## Arabidopsis thaliana 4-coumarate--CoA ligase-like 9 (4CLL9)

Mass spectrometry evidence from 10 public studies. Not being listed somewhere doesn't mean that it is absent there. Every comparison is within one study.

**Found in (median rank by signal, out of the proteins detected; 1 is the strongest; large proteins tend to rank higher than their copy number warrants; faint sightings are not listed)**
• whole plant | no. 1900 of 4900 (3 studies, 570 to 2100)
• root | no. 2500 of 5500 (2 studies, 1700 to 3300)
• seedling | no. 3000 of 6200 (4 studies, 2600 to 3700)
• shoot | no. 3300 of 5300 (2 studies, 2400 to 4100)

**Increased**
• light-grown vs dark-grown [Arabidopsis thaliana cell suspension cultures]: 2.1-fold (n=4)

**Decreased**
• nitrogen starvation vs control with nitrogen, in atg5 knockout [Arabidopsis thaliana plants]: 1.9-fold (n=4)